LIGB Extradiol ring-cleavage dioxygenase in Arabidopsis thaliana

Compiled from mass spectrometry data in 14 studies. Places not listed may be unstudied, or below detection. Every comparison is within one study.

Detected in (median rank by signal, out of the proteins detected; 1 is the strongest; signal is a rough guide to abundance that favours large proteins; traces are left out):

- root	#1200 of 6600 (5 studies, 1000 to 3100)
- whole plant	#3000 of 8500 (2 studies, 2900 to 3100)
- seedling	#2700 of 5400 (6 studies, 1000 to 4500)
- seed	#4700 of 7800 (1 study)

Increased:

- Arabidopsis thaliana Col-0 plants; carbon starvation vs control with carbon: 3.2× (n=4)
- Arabidopsis thaliana Col-0 plants; nitrogen starvation vs control with nitrogen: 3× (n=4)
- Arabidopsis thaliana plants; carbon starvation vs control with carbon, in atg5 knockout: 7.5× (n=4)
- Arabidopsis thaliana plants; nitrogen starvation vs control with nitrogen, in atg5 knockout: 2.8× (n=4); this study has 4 more such comparisons

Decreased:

- whole seedlings of Arabidopsis thaliana Col-0 grown 3 days in the dark; 72 h white light vs 0 h (etiolated): 2.1× (n=3)
- whole seedlings of Arabidopsis thaliana Col-0 grown 3 days in the dark; 96 h white light vs 0 h (etiolated): 2.8× (n=3)